**DG 28:0**

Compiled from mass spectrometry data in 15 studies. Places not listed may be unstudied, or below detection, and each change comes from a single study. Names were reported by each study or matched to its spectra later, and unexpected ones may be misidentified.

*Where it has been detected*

- liver (Mus musculus) | 3 studies
- subcutaneous adipose tissue (Homo sapiens) | 2 studies
- head (Drosophila melanogaster) | 1 study
- blood plasma (Homo sapiens) | 1 study
- blood serum (Homo sapiens) | 1 study
- Huh7 cells (Homo sapiens) | 1 study
- Huh-7 Lok cells (Homo sapiens) | 1 study
- GSC 8-11 cells (Homo sapiens) | 1 study
- visceral adipose tissue (Homo sapiens) | 1 study
- hepatocytes (Homo sapiens) | 1 study
- epididymal adipose tissue (Mus musculus) | 1 study
- kidney (Mus musculus) | 1 study
- blood plasma (Rattus norvegicus) | 1 study
- distal colon (Rattus norvegicus) | 1 study
- colon (Rattus norvegicus) | 1 study
- intestinal neoplasm (Rattus norvegicus) | 1 study